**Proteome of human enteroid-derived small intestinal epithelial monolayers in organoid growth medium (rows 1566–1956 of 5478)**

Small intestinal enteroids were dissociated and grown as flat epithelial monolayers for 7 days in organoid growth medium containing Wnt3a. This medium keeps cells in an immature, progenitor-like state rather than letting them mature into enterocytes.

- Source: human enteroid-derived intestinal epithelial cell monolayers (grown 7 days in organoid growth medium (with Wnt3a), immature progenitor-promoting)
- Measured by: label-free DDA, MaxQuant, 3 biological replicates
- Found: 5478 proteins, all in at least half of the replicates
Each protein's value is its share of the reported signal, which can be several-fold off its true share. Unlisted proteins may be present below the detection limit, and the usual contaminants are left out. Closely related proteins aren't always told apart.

| symbol | abundance (ppm) |
| --- | --- |
| HLA-B | 64 |
| POLR2H | 63 |
| PHKB | 63 |
| STX12 | 63 |
| RAB8B | 63 |
| ACSS1 | 63 |
| TBC1D23 | 63 |
| ANXA13 | 63 |
| UCHL3 | 63 |
| GNAQ | 63 |
| RPL35 | 63 |
| RPS27L | 63 |
| HDAC6 | 63 |
| WDR11 | 63 |
| EVPL | 63 |
| UCHL5 | 63 |
| IL1RN | 63 |
| ARL3 | 63 |
| FMC1/LUC7L2 | 62 |
| SNRPA | 62 |
| NAPA | 62 |
| PNPLA6 | 62 |
| CRKL | 62 |
| ASNS | 62 |
| CLTA | 62 |
| LUC7L3 | 62 |
| SLC11A2 | 62 |
| BZW2 | 62 |
| PDIA5 | 62 |
| PRKAA1 | 62 |
| STT3B | 61 |
| MRPS27 | 61 |
| RAD50 | 61 |
| PSMB8 | 61 |
| IDH3B | 61 |
| NCSTN | 61 |
| SKIC8 | 61 |
| MVK | 61 |
| SLC25A11 | 61 |
| GIGYF2 | 61 |
| UQCRB | 61 |
| PDK3 | 61 |
| LACTB2 | 61 |
| FUBP1 | 61 |
| COG6 | 61 |
| DNAJA1 | 61 |
| USP15 | 61 |
| VAV2 | 61 |
| GSDMB | 61 |
| ANO10 | 60 |
| SMC1A | 60 |
| COG3 | 60 |
| PRPF31 | 60 |
| DNAJB11 | 60 |
| SGPL1 | 60 |
| TACSTD2 | 60 |
| LY75 | 60 |
| METAP1 | 60 |
| UPF1 | 60 |
| UBE3A | 60 |
| HERC4 | 59 |
| ASL | 59 |
| DNAJC8 | 59 |
| FAH | 59 |
| SEC16A | 59 |
| VBP1 | 59 |
| PTBP3 | 59 |
| SPCS2 | 59 |
| PMM2 | 59 |
| FAM83H | 59 |
| CYP4F12 | 59 |
| RIF1 | 59 |
| SRRT | 59 |
| NAGLU | 59 |
| TOMM6 | 59 |
| PLOD1 | 59 |
| NUDT16 | 59 |
| SLC16A3 | 59 |
| DYNLRB1 | 59 |
| EIF2B4 | 59 |
| GBP2 | 59 |
| TBC1D9B | 59 |
| LPCAT3 | 59 |
| DHRS11 | 59 |
| AIMP1 | 59 |
| TOMM40 | 59 |
| ARFGEF2 | 58 |
| FAHD1 | 58 |
| ARPC1B | 58 |
| NCBP1 | 58 |
| XPOT | 58 |
| BAX | 58 |
| VASP | 58 |
| ELOC | 58 |
| RTN3 | 58 |
| CHID1 | 58 |
| VIM | 58 |
| NUP107 | 58 |
| PMPCA | 58 |
| FLOT2 | 58 |
| GNG12 | 57 |
| DYNLT1 | 57 |
| VPS37B | 57 |
| PPP3R1 | 57 |
| ITPA | 57 |
| NAE1 | 57 |
| EIF3G | 57 |
| DBT | 57 |
| APLP2 | 57 |
| CASP6 | 57 |
| PPP6C | 57 |
| ATP13A1 | 57 |
| SPINT1 | 57 |
| EIF2A | 57 |
| AHR | 57 |
| YARS2 | 57 |
| GRPEL1 | 56 |
| AGFG1 | 56 |
| FLOT1 | 56 |
| DNAJC10 | 56 |
| USP39 | 56 |
| ZMPSTE24 | 56 |
| VPS29 | 56 |
| RPL36AL/RPL36A | 56 |
| NDUFB10 | 56 |
| PRKRA | 56 |
| SNX6 | 56 |
| GTPBP4 | 56 |
| EEF1E1 | 56 |
| EIF3K | 56 |
| IDH3G | 56 |
| SELENBP1 | 56 |
| RPA2 | 55 |
| AP2M1 | 55 |
| SAFB | 55 |
| DDX19A | 55 |
| SRM | 55 |
| EXOC2 | 55 |
| UFM1 | 55 |
| DCPS | 55 |
| KLC4 | 55 |
| PYM1 | 55 |
| RBP1 | 55 |
| TAPBP | 55 |
| LDLR | 55 |
| THOP1 | 55 |
| RFC1 | 54 |
| RBM47 | 54 |
| CACYBP | 54 |
| ABCC1 | 54 |
| SNTB1 | 54 |
| DHX30 | 54 |
| TSPAN1 | 54 |
| HTRA2 | 54 |
| AIFM2 | 54 |
| FRYL | 54 |
| CEMIP2 | 54 |
| ABR | 54 |
| TAX1BP3 | 54 |
| COG8 | 54 |
| PACSIN2 | 54 |
| STXBP1 | 54 |
| MRPL44 | 53 |
| RBMX | 53 |
| GRSF1 | 53 |
| PRKCI | 53 |
| UFD1 | 53 |
| GBA1 | 53 |
| RAB35 | 53 |
| VTA1 | 53 |
| SEPHS1 | 53 |
| EIF2B5 | 53 |
| PTPRF | 53 |
| GPS1 | 53 |
| DDX46 | 53 |
| GGA1 | 53 |
| PATL1 | 53 |
| FAM91A1 | 53 |
| PPP5C | 52 |
| TARS2 | 52 |
| SUN1 | 52 |
| ANKHD1 | 52 |
| TMT1B | 52 |
| NXN | 52 |
| ATL2 | 52 |
| ATG16L1 | 52 |
| ACP6 | 52 |
| MIX23 | 52 |
| RHPN2 | 52 |
| ABAT | 52 |
| NAT1 | 52 |
| TSFM | 52 |
| NUDT2 | 52 |
| SRRM2 | 52 |
| SEMA4B | 52 |
| TOP2B | 52 |
| RPL38 | 52 |
| PRKACA | 52 |
| ARPC5 | 52 |
| REEP6 | 52 |
| TRA2B | 51 |
| RAB8A | 51 |
| LPCAT2 | 51 |
| DNAJC13 | 51 |
| COX7A2 | 51 |
| SCYL1 | 51 |
| COPS8 | 51 |
| POLR2A | 51 |
| EXOC7 | 51 |
| LARP4B | 51 |
| HIGD2A | 51 |
| DMBT1 | 51 |
| PPP2R5A | 51 |
| COX6B1 | 51 |
| ATP6V1F | 51 |
| STAM | 51 |
| COPS3 | 51 |
| IGF2BP3 | 51 |
| NOC4L | 51 |
| VPS25 | 51 |
| VAC14 | 50 |
| CHMP4C | 50 |
| TOLLIP | 50 |
| PPP4R1 | 50 |
| NUCB2 | 50 |
| CRABP2 | 50 |
| SEC61A1 | 50 |
| SH3GLB2 | 50 |
| CDCP1 | 50 |
| NDUFA2 | 50 |
| CCAR1 | 50 |
| ZC3HAV1 | 50 |
| GMPR2 | 50 |
| ST14 | 50 |
| CSNK1A1 | 50 |
| EHHADH | 50 |
| BRCC3 | 50 |
| BLMH | 50 |
| MYDGF | 50 |
| PIK3R4 | 50 |
| MARCKSL1 | 50 |
| HMOX1 | 50 |
| PCNA | 50 |
| GMPR | 50 |
| SAMHD1 | 50 |
| SRSF9 | 50 |
| SVIL | 50 |
| CUL1 | 49 |
| FUCA2 | 49 |
| BUB3 | 49 |
| SMARCA5 | 49 |
| RBM14 | 49 |
| DARS2 | 49 |
| CDK18 | 49 |
| PITPNA | 49 |
| WFS1 | 49 |
| IREB2 | 49 |
| AP3M1 | 49 |
| SMARCC2 | 49 |
| SLC27A2 | 49 |
| ACSL4 | 49 |
| BPHL | 49 |
| ASCC3 | 49 |
| KIAA1217 | 49 |
| VWA8 | 49 |
| BCAT2 | 48 |
| SUMF2 | 48 |
| PITPNB | 48 |
| EPN1 | 48 |
| PPP4R3A | 48 |
| RRP12 | 48 |
| MTOR | 48 |
| TTYH3 | 48 |
| NSFL1C | 48 |
| DTYMK | 48 |
| PFDN4 | 48 |
| RNASEL | 48 |
| SON | 48 |
| ALG1 | 48 |
| CELF1 | 48 |
| G3BP2 | 48 |
| ATP2B1 | 48 |
| PPP6R3 | 48 |
| HMBS | 48 |
| SLC25A4 | 48 |
| COG5 | 47 |
| MPDU1 | 47 |
| GNG5 | 47 |
| MICOS13 | 47 |
| U2SURP | 47 |
| TSG101 | 47 |
| EDF1 | 47 |
| EPS8 | 47 |
| DTX4 | 47 |
| TBCB | 47 |
| PNPT1 | 47 |
| TIAL1 | 47 |
| IVD | 47 |
| TNIK | 47 |
| LONP2 | 47 |
| OSBPL3 | 47 |
| PI4KA | 47 |
| COG2 | 47 |
| GFUS | 47 |
| EPHA2 | 47 |
| CHERP | 47 |
| GOLGA2 | 47 |
| TUBB4A | 46 |
| FAAH | 46 |
| GM2A | 46 |
| NDUFA8 | 46 |
| PDAP1 | 46 |
| CTBP2 | 46 |
| NADSYN1 | 46 |
| PPP2R5D | 46 |
| NQO2 | 46 |
| WBP2 | 46 |
| SCO1 | 46 |
| JMJD7 | 46 |
| BOLA2 | 46 |
| TJP3 | 46 |
| PDCD11 | 46 |
| SULT1A1 | 46 |
| SART3 | 46 |
| TM9SF4 | 46 |
| RAB3GAP1 | 46 |
| CYP4F2 | 45 |
| VPS53 | 45 |
| RAB3GAP2 | 45 |
| UBXN4 | 45 |
| GCNT3 | 45 |
| XRN2 | 45 |
| TOMM22 | 45 |
| TRMT112 | 45 |
| ATP6V0A1 | 45 |
| RABGGTA | 45 |
| UBAP2L | 45 |
| BCLAF1 | 45 |
| UBE3C | 45 |
| UGT1A1 | 45 |
| ACAD10 | 45 |
| CEACAM5 | 45 |
| ENTPD2 | 45 |
| MST1R | 45 |
| ACTR10 | 45 |
| PPAT | 45 |
| EHBP1 | 44 |
| FECH | 44 |
| DERA | 44 |
| HEBP2 | 44 |
| F11R | 44 |
| CHMP7 | 44 |
| ITPR2 | 44 |
| PDCD4 | 44 |
| GNPNAT1 | 44 |
| PELP1 | 44 |
| ATG7 | 44 |
| STX3 | 44 |
| PEX19 | 44 |
| GALNS | 44 |
| MANF | 44 |
| CUL2 | 44 |
| ARSA | 44 |
| RCC2 | 44 |
| GAN | 44 |
| PLAA | 44 |
| PRKCD | 43 |
| MESD | 43 |
| CISD2 | 43 |
| NUP133 | 43 |
| USP24 | 43 |
| FUT2 | 43 |
| COL4A1 | 43 |
| S100A13 | 43 |
| PIK3AP1 | 43 |
| FUS | 43 |
| PROM1 | 43 |
| SNRPG/SNRPGP15 | 43 |
| NHP2 | 43 |
| RPL35A | 43 |
| OS9 | 43 |
| MICAL3 | 43 |
| CIRBP | 43 |
| ITM2B | 42 |
| MRI1 | 42 |
| CAMK2G | 42 |
| WASHC2C | 42 |
| NSUN2 | 42 |
| PPME1 | 42 |
| GPHN | 42 |
| ZZEF1 | 42 |